**Large ribosomal subunit protein uL18 C-terminal eukaryotes domain-containing protein (CHLRE_14g621450v5) in Chlamydomonas reinhardtii**

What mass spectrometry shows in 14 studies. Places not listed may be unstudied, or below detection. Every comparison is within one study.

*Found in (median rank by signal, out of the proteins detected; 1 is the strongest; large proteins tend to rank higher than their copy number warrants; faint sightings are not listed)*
- cultured cells  #280 of 2600 (11 studies, middle half 220 to 460)

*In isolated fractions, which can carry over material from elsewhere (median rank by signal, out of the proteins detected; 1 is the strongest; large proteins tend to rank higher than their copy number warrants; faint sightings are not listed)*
- cultured cells, thylakoids  #290 of 2200 (1 study)
- culture medium  #130 of 450 (1 study)
- cultured cells, nucleus  #140 of 460 (1 study)